## Danio rerio dhrs1, Dehydrogenase/reductase (SDR family) member 1

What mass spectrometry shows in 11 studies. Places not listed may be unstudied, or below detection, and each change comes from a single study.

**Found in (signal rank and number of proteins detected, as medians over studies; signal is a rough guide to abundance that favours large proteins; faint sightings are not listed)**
* liver; no. 360 of 3000 (2 studies, 240 to 480)
* gut; no. 180 of 480 (1 study)
* ventricle; no. 580 of 5000 (1 study)
* atrium; no. 700 of 5300 (1 study)
* heart atrium; no. 370 of 830 (1 study)
* PAC2 cells; no. 1000 of 6400 (1 study)
* gastrointestinal tract; no. 560 of 1700 (1 study)
* heart; no. 480 of 1200 (1 study)
* testis; no. 760 of 1100 (1 study)
* sperm; no. 2200 of 4700 (1 study)
* eye; no. 1800 of 2700 (1 study)
* larval trunk; no. 3200 of 5700 (1 study)

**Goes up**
* zebrafish PAC2 embryonic cell line cultured cells; day 28 (late stationary phase) vs day 4 (early exponential phase): 2-fold (n=3)
* zebrafish PAC2 embryonic cell line cultured cells; day 18 (early stationary phase) vs day 7 (mid-exponential phase): 1.8-fold (n=3)